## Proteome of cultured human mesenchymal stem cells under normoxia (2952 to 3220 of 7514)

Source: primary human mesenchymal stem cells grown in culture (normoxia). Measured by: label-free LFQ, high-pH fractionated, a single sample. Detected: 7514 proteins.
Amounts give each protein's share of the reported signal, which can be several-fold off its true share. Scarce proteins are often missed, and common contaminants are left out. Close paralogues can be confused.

| Gene | Accession | Share (ppm) |
| --- | --- | --- |
| VASN | Q6EMK4 | 27 |
| FYTTD1 | Q96QD9 | 27 |
| CHD1 | O14646 | 27 |
| TNFAIP8 | O95379 | 27 |
| MRPL1 | Q9BYD6 | 27 |
| PRCC | Q92733 | 27 |
| SCFD2 | Q8WU76 | 27 |
| TAF2 | Q6P1X5 | 27 |
| CDK12 | Q9NYV4 | 27 |
| COG4 | Q9H9E3 | 27 |
| PPIC | P45877 | 27 |
| TBC1D10B | Q4KMP7 | 27 |
| LSM14B | Q9BX40 | 27 |
| RAD23A | P54725 | 27 |
| TJAP1 | Q5JTD0 | 27 |
| VRK1 | Q99986 | 27 |
| SCAF4 | O95104 | 27 |
| KTI12 | Q96EK9 | 27 |
| DNAJC19 | Q96DA6 | 27 |
| MLF2 | Q15773 | 27 |
| CGNL1 | Q0VF96 | 27 |
| NENF | Q9UMX5 | 27 |
| MRPS18A | Q9NVS2 | 27 |
| SIPA1 | Q96FS4 | 27 |
| ACBD6 | Q9BR61 | 27 |
| FNBP1 | Q96RU3 | 27 |
| WDR6 | Q9NNW5 | 27 |
| SH3BP1 | Q9Y3L3 | 27 |
| ADAM10 | O14672 | 27 |
| CRNKL1 | Q9BZJ0 | 27 |
| LANCL2 | Q9NS86 | 27 |
| PPCS | Q9HAB8 | 27 |
| DCPS | Q96C86 | 27 |
| ALDH1L1 | O75891 | 27 |
| PPWD1 | Q96BP3 | 27 |
| GCLC | P48506 | 27 |
| PPIL2 | Q13356 | 27 |
| TRMT1 | Q9NXH9 | 27 |
| COL4A2 | P08572 | 27 |
| SSU72 | Q9NP77 | 27 |
| ATAD1 | Q8NBU5 | 27 |
| IDH3G | P51553 | 27 |
| PPAN | Q9NQ55 | 27 |
| ARGLU1 | Q9NWB6 | 27 |
| TRAPPC3 | O43617 | 27 |
| YIF1B | Q5BJH7 | 27 |
| WARS2 | Q9UGM6 | 27 |
| ATF1 | P18846 | 27 |
| CCDC86 | Q9H6F5 | 27 |
| HERC1 | Q15751 | 27 |
| SBF2 | Q86WG5 | 27 |
| USP4 | Q13107 | 27 |
| WDR13 | Q9H1Z4 | 27 |
| COPS7B | Q9H9Q2 | 27 |
| TACO1 | Q9BSH4 | 27 |
| APOA1 | P02647 | 26 |
| ZNG1B | Q8IUF1 | 26 |
| BORCS7 | Q96B45 | 26 |
| ACSF2 | Q96CM8 | 26 |
| COG2 | Q14746 | 26 |
| FHIP1B | Q8N612 | 26 |
| PUS7 | Q96PZ0 | 26 |
| NUP58 | Q9BVL2 | 26 |
| NEGR1 | Q7Z3B1 | 26 |
| CCDC12 | Q8WUD4 | 26 |
| MPDZ | O75970 | 26 |
| SCAMP1 | O15126 | 26 |
| RABL3 | Q5HYI8 | 26 |
| MRPL39 | Q9NYK5 | 26 |
| INPP5D | Q92835 | 26 |
| GPX7 | Q96SL4 | 26 |
| CDC27 | P30260 | 26 |
| PAIP1 | Q9H074 | 26 |
| METTL26 | Q96S19 | 26 |
| PNPLA6 | Q8IY17 | 26 |
| PTP4A2 | Q12974 | 26 |
| FAF1 | Q9UNN5 | 26 |
| POLR2J/POLR2J2/POLR2J3 | P52435 | 26 |
| SLMAP | Q14BN4 | 26 |
| NIPSNAP2 | O75323 | 26 |
| DYNLT1 | P63172 | 26 |
| AVEN | Q9NQS1 | 26 |
| GLRX5 | Q86SX6 | 26 |
| NDUFB7 | P17568 | 26 |
| MED1 | Q15648 | 26 |
| UBR1 | Q8IWV7 | 26 |
| UBE4B | O95155 | 26 |
| USP48 | Q86UV5 | 26 |
| ACOX2 | Q99424 | 26 |
| SUMF1 | Q8NBK3 | 26 |
| EXOSC5 | Q9NQT4 | 26 |
| CNRIP1 | Q96F85 | 26 |
| PCID2 | Q5JVF3 | 26 |
| EHD3 | Q9NZN3 | 26 |
| NDE1 | Q9NXR1 | 26 |
| NUDT2 | P50583 | 26 |
| AAMP | Q13685 | 26 |
| TRIM4 | Q9C037 | 26 |
| GPATCH8 | Q9UKJ3 | 26 |
| TAOK1 | Q7L7X3 | 26 |
| DPCD | Q9BVM2 | 26 |
| CENPE | Q02224 | 26 |
| C3 | P01024 | 26 |
| MON2 | Q7Z3U7 | 26 |
| NUP188 | Q5SRE5 | 26 |
| SMAP2 | Q8WU79 | 26 |
| MAK16 | Q9BXY0 | 26 |
| DNAJC1 | Q96KC8 | 26 |
| GAS6 | Q14393 | 26 |
| HDAC7 | Q8WUI4 | 25 |
| UBASH3B | Q8TF42 | 25 |
| DDI2 | Q5TDH0 | 25 |
| SLC25A13 | Q9UJS0 | 25 |
| PAK4 | O96013 | 25 |
| TDRD7 | Q8NHU6 | 25 |
| EIF2B5 | Q13144 | 25 |
| ACE | P12821 | 25 |
| PAK1 | Q13153 | 25 |
| HS1BP3 | Q53T59 | 25 |
| LIMS2 | Q7Z4I7 | 25 |
| DUSP3 | P51452 | 25 |
| RNF126 | Q9BV68 | 25 |
| INTS3 | Q68E01 | 25 |
| CHD1L | Q86WJ1 | 25 |
| COLEC12 | Q5KU26 | 25 |
| SF3B4 | Q15427 | 25 |
| TJP2 | Q9UDY2 | 25 |
| HEMK2 | Q9Y5N5 | 25 |
| SELENOF | O60613 | 25 |
| CSTB | P04080 | 25 |
| RIDA | P52758 | 25 |
| SEL1L | Q9UBV2 | 25 |
| MRPL47 | Q9HD33 | 25 |
| PAPOLA | P51003 | 25 |
| TMEM245 | Q9H330 | 25 |
| MSTO1 | Q9BUK6 | 25 |
| CWF19L1 | Q69YN2 | 25 |
| LNPEP | Q9UIQ6 | 25 |
| DHX57 | Q6P158 | 25 |
| IMP4 | Q96G21 | 25 |
| UAP1L1 | Q3KQV9 | 25 |
| TSC22D1 | Q15714 | 25 |
| MTMR2 | Q13614 | 25 |
| RBPMS | Q93062 | 25 |
| RAB5B | P61020 | 25 |
| PKN2 | Q16513 | 25 |
| HDHD2 | Q9H0R4 | 25 |
| DGKA | P23743 | 25 |
| ABHD10 | Q9NUJ1 | 25 |
| SMARCA4 | P51532 | 25 |
| SMARCB1 | Q12824 | 25 |
| ERBIN | Q96RT1 | 25 |
| TYMP | P19971 | 25 |
| BROX | Q5VW32 | 25 |
| PIK3C3 | Q8NEB9 | 25 |
| USP16 | Q9Y5T5 | 25 |
| TIMP3 | P35625 | 25 |
| SLC4A1AP | Q9BWU0 | 25 |
| SMYD5 | Q6GMV2 | 25 |
| VPS33A | Q96AX1 | 25 |
| DR1 | Q01658 | 25 |
| NDUFA9 | Q16795 | 25 |
| NDUFB9 | Q9Y6M9 | 25 |
| PSMF1 | Q92530 | 25 |
| STXBP5 | Q5T5C0 | 25 |
| MFN2 | O95140 | 25 |
| MRPL13 | Q9BYD1 | 25 |
| PF4 | P02776 | 25 |
| OSBPL9 | Q96SU4 | 25 |
| CHPF2 | Q9P2E5 | 25 |
| CDK5 | Q00535 | 25 |
| ARL8A | Q96BM9 | 25 |
| MRPS5 | P82675 | 25 |
| ZNFX1 | Q9P2E3 | 24 |
| PIH1D1 | Q9NWS0 | 24 |
| EP300 | Q09472 | 24 |
| LIN7C | Q9NUP9 | 24 |
| AKR1C1 | Q04828 | 24 |
| SLC12A6 | Q9UHW9 | 24 |
| MRPL32 | Q9BYC8 | 24 |
| OTUD6B | Q8N6M0 | 24 |
| DCAF1 | Q9Y4B6 | 24 |
| MCCC1 | Q96RQ3 | 24 |
| POLB | P06746 | 24 |
| TXN2 | Q99757 | 24 |
| ACTR1B | P42025 | 24 |
| CTDP1 | Q9Y5B0 | 24 |
| NFXL1 | Q6ZNB6 | 24 |
| SEC61G | P60059 | 24 |
| STX18 | Q9P2W9 | 24 |
| TST | Q16762 | 24 |
| ZC3H7B | Q9UGR2 | 24 |
| RBM6 | P78332 | 24 |
| SNX7 | Q9UNH6 | 24 |
| MOB4 | Q9Y3A3 | 24 |
| CAMSAP2 | Q08AD1 | 24 |
| ATP5MG | O75964 | 24 |
| NCBP2 | P52298 | 24 |
| MGST3 | O14880 | 24 |
| DLC1 | Q96QB1 | 24 |
| NAA25 | Q14CX7 | 24 |
| SAMD9 | Q5K651 | 24 |
| FEZ2 | Q9UHY8 | 24 |
| GID8 | Q9NWU2 | 24 |
| HPCAL1 | P37235 | 24 |
| TIMM8A | O60220 | 24 |
| NDUFB4 | O95168 | 24 |
| KIF13A | Q9H1H9 | 24 |
| PRCP | P42785 | 24 |
| TRIM32 | Q13049 | 24 |
| GGA3 | Q9NZ52 | 24 |
| DDX47 | Q9H0S4 | 24 |
| NFIX | Q14938 | 24 |
| TSC1 | Q92574 | 24 |
| CMBL | Q96DG6 | 24 |
| DDX56 | Q9NY93 | 24 |
| ZDHHC5 | Q9C0B5 | 24 |
| SNRPB2 | P08579 | 24 |
| ARHGAP5 | Q13017 | 24 |
| GNE | Q9Y223 | 24 |
| PIP4K2B | P78356 | 24 |
| TNIP1 | Q15025 | 24 |
| SCAF8 | Q9UPN6 | 24 |
| TMED8 | Q6PL24 | 24 |
| IVNS1ABP | Q9Y6Y0 | 24 |
| LCMT1 | Q9UIC8 | 24 |
| HYPK | Q9NX55 | 24 |
| PHKB | Q93100 | 24 |
| TAP2 | Q03519 | 24 |
| EXOSC4 | Q9NPD3 | 24 |
| CTBP2 | P56545 | 24 |
| PPM1B | O75688 | 24 |
| ITPR2 | Q14571 | 24 |
| BCL7A | Q4VC05 | 23 |
| KAT6A | Q92794 | 23 |
| RUSF1 | Q96GQ5 | 23 |
| PRKD1 | Q15139 | 23 |
| AKT2 | P31751 | 23 |
| BTK | Q06187 | 23 |
| NFX1 | Q12986 | 23 |
| CRELD2 | Q6UXH1 | 23 |
| SNX17 | Q15036 | 23 |
| BLOC1S5 | Q8TDH9 | 23 |
| TPBG | Q13641 | 23 |
| RNASEH2A | O75792 | 23 |
| CHCHD2/CHCHD2P9 | Q9Y6H1 | 23 |
| ALDH6A1 | Q02252 | 23 |
| USP11 | P51784 | 23 |
| RFC3 | P40938 | 23 |
| ELMO2 | Q96JJ3 | 23 |
| GNA11 | P29992 | 23 |
| BAG4 | O95429 | 23 |
| ABI2 | Q9NYB9 | 23 |
| TOLLIP | Q9H0E2 | 23 |
| YJU2 | Q9BW85 | 23 |
| RAB13 | P51153 | 23 |
| LSM3 | P62310 | 23 |
| CRAT | P43155 | 23 |
| MGA | Q8IWI9 | 23 |
| RGPD8 | O14715 | 23 |
| NELFE | P18615 | 23 |
| SIRPA | P78324 | 23 |
| VTI1A | Q96AJ9 | 23 |
| CHMP7 | Q8WUX9 | 23 |
| H2AC21 | Q8IUE6 | 23 |
| PCF11 | O94913 | 23 |
| AP2S1 | P53680 | 23 |
| MRPS12 | O15235 | 23 |
| SYNRG | Q9UMZ2 | 23 |